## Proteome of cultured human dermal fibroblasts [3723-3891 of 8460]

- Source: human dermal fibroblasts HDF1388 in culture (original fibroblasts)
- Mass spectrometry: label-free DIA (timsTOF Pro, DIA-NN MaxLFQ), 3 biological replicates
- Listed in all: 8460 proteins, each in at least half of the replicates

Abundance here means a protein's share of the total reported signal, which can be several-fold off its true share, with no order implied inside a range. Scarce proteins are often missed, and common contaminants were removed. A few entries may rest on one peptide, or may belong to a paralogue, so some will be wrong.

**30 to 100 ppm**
{"gene": "ABCB7", "protein_id": "O75027", "protein": "Iron-sulfur clusters transporter ABCB7, mitochondrial"}
{"gene": "ACSF2", "protein_id": "Q96CM8", "protein": "Medium-chain acyl-CoA ligase ACSF2, mitochondrial"}
{"gene": "ANAPC1", "protein_id": "Q9H1A4", "protein": "Anaphase-promoting complex subunit 1"}
{"gene": "ANAPC4", "protein_id": "Q9UJX5", "protein": "Anaphase-promoting complex subunit 4"}
{"gene": "APOOL", "protein_id": "Q6UXV4", "protein": "MICOS complex subunit MIC27"}
{"gene": "ARHGAP21", "protein_id": "Q5T5U3", "protein": "Rho GTPase-activating protein 21"}
{"gene": "ARSK", "protein_id": "Q6UWY0", "protein": "Arylsulfatase K"}
{"gene": "ASH2L", "protein_id": "Q9UBL3", "protein": "Set1/Ash2 histone methyltransferase complex subunit ASH2"}
{"gene": "ATRAID", "protein_id": "Q6UW56", "protein": "All-trans retinoic acid-induced differentiation factor"}
{"gene": "AUH", "protein_id": "Q13825", "protein": "Methylglutaconyl-CoA hydratase, mitochondrial"}
{"gene": "BAZ1B", "protein_id": "Q9UIG0", "protein": "Tyrosine-protein kinase BAZ1B"}
{"gene": "BLOC1S1", "protein_id": "P78537", "protein": "Biogenesis of lysosome-related organelles complex 1 subunit 1"}
{"gene": "C19orf25", "protein_id": "Q9UFG5", "protein": "UPF0449 protein C19orf25"}
{"gene": "CA12", "protein_id": "O43570", "protein": "Carbonic anhydrase 12"}
{"gene": "CAMSAP2", "protein_id": "Q08AD1", "protein": "Calmodulin-regulated spectrin-associated protein 2"}
{"gene": "CDC16", "protein_id": "Q13042", "protein": "Cell division cycle protein 16 homolog"}
{"gene": "CDK2", "protein_id": "P24941", "protein": "Cyclin-dependent kinase 2"}
{"gene": "CHMP6", "protein_id": "Q96FZ7", "protein": "Charged multivesicular body protein 6"}
{"gene": "CLASP1", "protein_id": "Q7Z460", "protein": "CLIP-associating protein 1"}
{"gene": "COMMD1", "protein_id": "Q8N668", "protein": "COMM domain-containing protein 1"}
{"gene": "CPAP", "protein_id": "Q9HC77", "protein": "Centrosomal P4.1-associated protein"}
{"gene": "CPSF2", "protein_id": "Q9P2I0", "protein": "Cleavage and polyadenylation specificity factor subunit 2"}
{"gene": "CREG1", "protein_id": "O75629", "protein": "Protein CREG1"}
{"gene": "CRNKL1", "protein_id": "Q9BZJ0", "protein": "Crooked neck-like protein 1"}
{"gene": "CTF1", "protein_id": "Q16619", "protein": "Cardiotrophin-1"}
{"gene": "CYTH3", "protein_id": "O43739", "protein": "Cytohesin-3"}
{"gene": "DAPK3", "protein_id": "O43293", "protein": "Death-associated protein kinase 3"}
{"gene": "DHRS7B", "protein_id": "Q6IAN0", "protein": "Dehydrogenase/reductase SDR family member 7B"}
{"gene": "DIMT1", "protein_id": "Q9UNQ2", "protein": "Dimethyladenosine transferase"}
{"gene": "DNAH3", "protein_id": "Q8TD57", "protein": "Dynein axonemal heavy chain 3"}
{"gene": "DNAJC9", "protein_id": "Q8WXX5", "protein": "DnaJ homolog subfamily C member 9"}
{"gene": "DOCK11", "protein_id": "Q5JSL3", "protein": "Dedicator of cytokinesis protein 11"}
{"gene": "DRD2", "protein_id": "P14416", "protein": "D(2) dopamine receptor"}
{"gene": "DTNBP1", "protein_id": "Q96EV8", "protein": "Dysbindin"}
{"gene": "EIF1", "protein_id": "P41567", "protein": "Eukaryotic translation initiation factor 1"}
{"gene": "ELAC2", "protein_id": "Q9BQ52", "protein": "Zinc phosphodiesterase ELAC protein 2"}
{"gene": "EMILIN2", "protein_id": "Q9BXX0", "protein": "EMILIN-2"}
{"gene": "EXOSC9", "protein_id": "Q06265", "protein": "Exosome complex component RRP45"}
{"gene": "EXT2", "protein_id": "Q93063", "protein": "Exostosin-2"}
{"gene": "FADD", "protein_id": "Q13158", "protein": "FAS-associated death domain protein"}
{"gene": "FAM50A", "protein_id": "Q14320", "protein": "Protein FAM50A"}
{"gene": "FARP2", "protein_id": "O94887", "protein": "FERM, ARHGEF and pleckstrin domain-containing protein 2"}
{"gene": "FGD4", "protein_id": "Q96M96", "protein": "FYVE, RhoGEF and PH domain-containing protein 4"}
{"gene": "FIBP", "protein_id": "O43427", "protein": "Acidic fibroblast growth factor intracellular-binding protein"}
{"gene": "FLRT2", "protein_id": "O43155", "protein": "Leucine-rich repeat transmembrane protein FLRT2"}
{"gene": "GAPDHS", "protein_id": "O14556", "protein": "Glyceraldehyde-3-phosphate dehydrogenase, testis-specific"}
{"gene": "GCDH", "protein_id": "Q92947", "protein": "Glutaryl-CoA dehydrogenase, mitochondrial"}
{"gene": "GDE1", "protein_id": "Q9NZC3", "protein": "Glycerophosphodiester phosphodiesterase 1"}
{"gene": "GNE", "protein_id": "Q9Y223", "protein": "Bifunctional UDP-N-acetylglucosamine 2-epimerase/N-acetylmannosamine kinase"}
{"gene": "GOLGA7", "protein_id": "Q7Z5G4", "protein": "Golgin subfamily A member 7"}
{"gene": "GPSM1", "protein_id": "Q86YR5", "protein": "G-protein-signaling modulator 1"}
{"gene": "GTF3C5", "protein_id": "Q9Y5Q8", "protein": "General transcription factor 3C polypeptide 5"}
{"gene": "HDAC8", "protein_id": "Q9BY41", "protein": "Histone deacetylase 8"}
{"gene": "HINT2", "protein_id": "Q9BX68", "protein": "Adenosine 5'-monophosphoramidase HINT2"}
{"gene": "HSPA13", "protein_id": "P48723", "protein": "Heat shock 70 kDa protein 13"}
{"gene": "IGDCC4", "protein_id": "Q8TDY8", "protein": "Immunoglobulin superfamily DCC subclass member 4"}
{"gene": "ILKAP", "protein_id": "Q9H0C8", "protein": "Integrin-linked kinase-associated serine/threonine phosphatase 2C"}
{"gene": "IMP4", "protein_id": "Q96G21", "protein": "U3 small nucleolar ribonucleoprotein protein IMP4"}
{"gene": "IMPACT", "protein_id": "Q9P2X3", "protein": "Protein IMPACT"}
{"gene": "IPO13", "protein_id": "O94829", "protein": "Importin-13"}
{"gene": "IRF9", "protein_id": "Q00978", "protein": "Interferon regulatory factor 9"}
{"gene": "ISOC1", "protein_id": "Q96CN7", "protein": "Isochorismatase domain-containing protein 1"}
{"gene": "JAM3", "protein_id": "Q9BX67", "protein": "Junctional adhesion molecule C"}
{"gene": "KANSL2", "protein_id": "Q9H9L4", "protein": "KAT8 regulatory NSL complex subunit 2"}
{"gene": "KLHL22", "protein_id": "Q53GT1", "protein": "Kelch-like protein 22"}
{"gene": "KRR1", "protein_id": "Q13601", "protein": "KRR1 small subunit processome component homolog"}
{"gene": "LPCAT4", "protein_id": "Q643R3", "protein": "Lysophospholipid acyltransferase LPCAT4"}
{"gene": "LRCH1", "protein_id": "Q9Y2L9", "protein": "Leucine-rich repeat and calponin homology domain-containing protein 1"}
{"gene": "MAD1L1", "protein_id": "Q9Y6D9", "protein": "Mitotic spindle assembly checkpoint protein MAD1"}
{"gene": "MAGI3", "protein_id": "Q5TCQ9", "protein": "Membrane-associated guanylate kinase, WW and PDZ domain-containing protein 3"}
{"gene": "MAK16", "protein_id": "Q9BXY0", "protein": "Protein MAK16 homolog"}
{"gene": "MAOA", "protein_id": "P21397", "protein": "Amine oxidase [flavin-containing] A"}
{"gene": "MCEE", "protein_id": "Q96PE7", "protein": "Methylmalonyl-CoA epimerase, mitochondrial"}
{"gene": "MCM4", "protein_id": "P33991", "protein": "DNA replication licensing factor MCM4"}
{"gene": "ME3", "protein_id": "Q16798", "protein": "NADP-dependent malic enzyme, mitochondrial"}
{"gene": "MKRN2", "protein_id": "Q9H000", "protein": "E3 ubiquitin-protein ligase makorin-2"}
{"gene": "MRPL33", "protein_id": "O75394", "protein": "Large ribosomal subunit protein bL33m"}
{"gene": "MRPL4", "protein_id": "Q9BYD3", "protein": "Large ribosomal subunit protein uL4m"}
{"gene": "MRPL43", "protein_id": "Q8N983", "protein": "Large ribosomal subunit protein mL43"}
{"gene": "MRPS15", "protein_id": "P82914", "protein": "Small ribosomal subunit protein uS15m"}
{"gene": "MRRF", "protein_id": "Q96E11", "protein": "Ribosome-recycling factor, mitochondrial"}
{"gene": "MSH6", "protein_id": "P52701", "protein": "DNA mismatch repair protein Msh6"}
{"gene": "MTMR1", "protein_id": "Q13613", "protein": "Phosphatidylinositol-3-phosphate phosphatase MTMR1"}
{"gene": "MTSS2", "protein_id": "Q765P7", "protein": "Protein MTSS 2"}
{"gene": "MYL6B", "protein_id": "P14649", "protein": "Myosin light chain 6B"}
{"gene": "NAA30", "protein_id": "Q147X3", "protein": "N-alpha-acetyltransferase 30"}
{"gene": "NCAPG", "protein_id": "Q9BPX3", "protein": "Condensin complex subunit 3"}
{"gene": "NECTIN3", "protein_id": "Q9NQS3", "protein": "Nectin-3"}
{"gene": "NEMF", "protein_id": "O60524", "protein": "Ribosome quality control complex subunit NEMF"}
{"gene": "NFIX", "protein_id": "Q14938", "protein": "Nuclear factor 1 X-type"}
{"gene": "NOP16", "protein_id": "Q9Y3C1", "protein": "Nucleolar protein 16"}
{"gene": "NUDCD3", "protein_id": "Q8IVD9", "protein": "NudC domain-containing protein 3"}
{"gene": "OSBPL1A", "protein_id": "Q9BXW6", "protein": "Oxysterol-binding protein-related protein 1"}
{"gene": "PAPOLA", "protein_id": "P51003", "protein": "Poly(A) polymerase alpha"}
{"gene": "PBRM1", "protein_id": "Q86U86", "protein": "Protein polybromo-1"}
{"gene": "PCCB", "protein_id": "P05166", "protein": "Propionyl-CoA carboxylase beta chain, mitochondrial"}
{"gene": "PCDHGC3", "protein_id": "Q9UN70", "protein": "Protocadherin gamma-C3"}
{"gene": "PDHX", "protein_id": "O00330", "protein": "Pyruvate dehydrogenase protein X component, mitochondrial"}
{"gene": "PDZD11", "protein_id": "Q5EBL8", "protein": "PDZ domain-containing protein 11"}
{"gene": "PGM2L1", "protein_id": "Q6PCE3", "protein": "Glucose 1,6-bisphosphate synthase"}
{"gene": "PHF6", "protein_id": "Q8IWS0", "protein": "PHD finger protein 6"}
{"gene": "PHKB", "protein_id": "Q93100", "protein": "Phosphorylase b kinase regulatory subunit beta"}
{"gene": "PIP4P2", "protein_id": "Q8N4L2", "protein": "Type 2 phosphatidylinositol 4,5-bisphosphate 4-phosphatase"}
{"gene": "PLCD3", "protein_id": "Q8N3E9", "protein": "1-phosphatidylinositol 4,5-bisphosphate phosphodiesterase delta-3"}
{"gene": "PLEKHA1", "protein_id": "Q9HB21", "protein": "Pleckstrin homology domain-containing family A member 1"}
{"gene": "PLEKHA5", "protein_id": "Q9HAU0", "protein": "Pleckstrin homology domain-containing family A member 5"}
{"gene": "PLEKHF2", "protein_id": "Q9H8W4", "protein": "Pleckstrin homology domain-containing family F member 2"}
{"gene": "PLXNA3", "protein_id": "P51805", "protein": "Plexin-A3"}
{"gene": "POLR1C", "protein_id": "O15160", "protein": "DNA-directed RNA polymerases I and III subunit RPAC1"}
{"gene": "POLR2M", "protein_id": "Q6EEV4", "protein": "DNA-directed RNA polymerase II subunit GRINL1A, isoforms 4/5"}
{"gene": "POP1", "protein_id": "Q99575", "protein": "Ribonucleases P/MRP protein subunit POP1"}
{"gene": "PPARA", "protein_id": "Q07869", "protein": "Peroxisome proliferator-activated receptor alpha"}
{"gene": "PPP1R12C", "protein_id": "Q9BZL4", "protein": "Protein phosphatase 1 regulatory subunit 12C"}
{"gene": "PPP2R5A", "protein_id": "Q15172", "protein": "Serine/threonine-protein phosphatase 2A 56 kDa regulatory subunit alpha isoform"}
{"gene": "PQBP1", "protein_id": "O60828", "protein": "Polyglutamine-binding protein 1"}
{"gene": "PRKAB1", "protein_id": "Q9Y478", "protein": "5'-AMP-activated protein kinase subunit beta-1"}
{"gene": "PSME4", "protein_id": "Q14997", "protein": "Proteasome activator complex subunit 4"}
{"gene": "PTGES", "protein_id": "O14684", "protein": "Prostaglandin E synthase"}
{"gene": "PTPRM", "protein_id": "P28827", "protein": "Receptor-type tyrosine-protein phosphatase mu"}
{"gene": "RAB11FIP2", "protein_id": "Q7L804", "protein": "Rab11 family-interacting protein 2"}
{"gene": "RAB22A", "protein_id": "Q9UL26", "protein": "Ras-related protein Rab-22A"}
{"gene": "RAB29", "protein_id": "O14966", "protein": "Ras-related protein Rab-7L1"}
{"gene": "RAD21", "protein_id": "O60216", "protein": "Double-strand-break repair protein rad21 homolog"}
{"gene": "RBM34", "protein_id": "P42696", "protein": "RNA-binding protein 34"}
{"gene": "RFC4", "protein_id": "P35249", "protein": "Replication factor C subunit 4"}
{"gene": "RGCC", "protein_id": "Q9H4X1", "protein": "Regulator of cell cycle RGCC"}
{"gene": "RHOB", "protein_id": "P62745", "protein": "Rho-related GTP-binding protein RhoB"}
{"gene": "RMDN2", "protein_id": "Q96LZ7", "protein": "Regulator of microtubule dynamics protein 2"}
{"gene": "RNF214", "protein_id": "Q8ND24", "protein": "RING finger protein 214"}
{"gene": "RPL37", "protein_id": "P61927", "protein": "Large ribosomal subunit protein eL37"}
{"gene": "RPP30", "protein_id": "P78346", "protein": "Ribonuclease P protein subunit p30"}
{"gene": "RPP40", "protein_id": "O75818", "protein": "Ribonuclease P protein subunit p40"}
{"gene": "SARM1", "protein_id": "Q6SZW1", "protein": "NAD(+) hydrolase SARM1"}
{"gene": "SARS2", "protein_id": "Q9NP81", "protein": "Serine--tRNA ligase, mitochondrial"}
{"gene": "SF3B5", "protein_id": "Q9BWJ5", "protein": "Splicing factor 3B subunit 5"}
{"gene": "SLC15A4", "protein_id": "Q8N697", "protein": "Solute carrier family 15 member 4"}
{"gene": "SLC16A7", "protein_id": "O60669", "protein": "Monocarboxylate transporter 2"}
{"gene": "SLC23A3", "protein_id": "Q6PIS1", "protein": "Solute carrier family 23 member 3"}
{"gene": "SLC25A46", "protein_id": "Q96AG3", "protein": "Mitochondrial outer membrane protein SLC25A46"}
{"gene": "SLC9A1", "protein_id": "P19634", "protein": "Sodium/hydrogen exchanger 1"}
{"gene": "SLC9A7", "protein_id": "Q96T83", "protein": "Sodium/hydrogen exchanger 7"}
{"gene": "SMARCD2", "protein_id": "Q92925", "protein": "SWI/SNF-related matrix-associated actin-dependent regulator of chromatin subfamily D member 2"}
{"gene": "SMCHD1", "protein_id": "A6NHR9", "protein": "Structural maintenance of chromosomes flexible hinge domain-containing protein 1"}
{"gene": "SNX33", "protein_id": "Q8WV41", "protein": "Sorting nexin-33"}
{"gene": "SSPN", "protein_id": "Q14714", "protein": "Sarcospan"}
{"gene": "STK4", "protein_id": "Q13043", "protein": "Serine/threonine-protein kinase 4"}
{"gene": "STON1", "protein_id": "Q9Y6Q2", "protein": "Stonin-1"}
{"gene": "STX18", "protein_id": "Q9P2W9", "protein": "Syntaxin-18"}
{"gene": "TBC1D8B", "protein_id": "Q0IIM8", "protein": "TBC1 domain family member 8B"}
{"gene": "TFE3", "protein_id": "P19532", "protein": "Transcription factor E3"}
{"gene": "TJAP1", "protein_id": "Q5JTD0", "protein": "Tight junction-associated protein 1"}
{"gene": "TMEM147", "protein_id": "Q9BVK8", "protein": "BOS complex subunit TMEM147"}
{"gene": "TMEM184C", "protein_id": "Q9NVA4", "protein": "Transmembrane protein 184C"}
{"gene": "TMEM70", "protein_id": "Q9BUB7", "protein": "Transmembrane protein 70, mitochondrial"}
{"gene": "TNPO2", "protein_id": "O14787", "protein": "Transportin-2"}
{"gene": "TSC2", "protein_id": "P49815", "protein": "Tuberin"}
{"gene": "TSC22D4", "protein_id": "Q9Y3Q8", "protein": "TSC22 domain family protein 4"}
{"gene": "TTC28", "protein_id": "Q96AY4", "protein": "Tetratricopeptide repeat protein 28"}
{"gene": "TTC4", "protein_id": "O95801", "protein": "Tetratricopeptide repeat protein 4"}
{"gene": "USP24", "protein_id": "Q9UPU5", "protein": "Ubiquitin carboxyl-terminal hydrolase 24"}
{"gene": "WAPL", "protein_id": "Q7Z5K2", "protein": "Wings apart-like protein homolog"}
{"gene": "WDR37", "protein_id": "Q9Y2I8", "protein": "WD repeat-containing protein 37"}
{"gene": "WDR48", "protein_id": "Q8TAF3", "protein": "WD repeat-containing protein 48"}
{"gene": "WIPI1", "protein_id": "Q5MNZ9", "protein": "WD repeat domain phosphoinositide-interacting protein 1"}
{"gene": "ZC3H13", "protein_id": "Q5T200", "protein": "Zinc finger CCCH domain-containing protein 13"}
{"gene": "ZC3H14", "protein_id": "Q6PJT7", "protein": "Zinc finger CCCH domain-containing protein 14"}
{"gene": "ZDHHC5", "protein_id": "Q9C0B5", "protein": "Palmitoyltransferase ZDHHC5"}
{"gene": "ZNF131", "protein_id": "P52739", "protein": "Zinc finger protein 131"}
{"gene": "ZNF598", "protein_id": "Q86UK7", "protein": "E3 ubiquitin-protein ligase ZNF598"}